## Wild-type CHEK2 interaction partners in etoposide-treated human MCF7 cells

FLAG-tagged wild-type CHEK2 was expressed in MCF7 human breast cancer cells, and the cells were treated with etoposide to induce DNA double-strand breaks. Partners were purified on anti-FLAG beads and compared with purifications from cells lacking a tagged bait. CHEK2 (Chk2) is a checkpoint kinase activated by ATM after double-strand breaks.

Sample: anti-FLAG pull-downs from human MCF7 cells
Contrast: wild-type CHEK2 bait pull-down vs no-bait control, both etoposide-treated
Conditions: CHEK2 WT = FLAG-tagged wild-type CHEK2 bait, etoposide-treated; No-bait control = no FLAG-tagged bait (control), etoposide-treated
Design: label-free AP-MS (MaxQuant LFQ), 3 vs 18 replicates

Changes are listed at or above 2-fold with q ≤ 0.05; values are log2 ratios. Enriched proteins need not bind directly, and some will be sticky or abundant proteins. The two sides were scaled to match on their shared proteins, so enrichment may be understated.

Of 701 proteins compared, 1 was enriched.

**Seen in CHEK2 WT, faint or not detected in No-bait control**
CHEK2, Serine/threonine-protein kinase Chk2	3/3 replicates

The bait itself is enriched.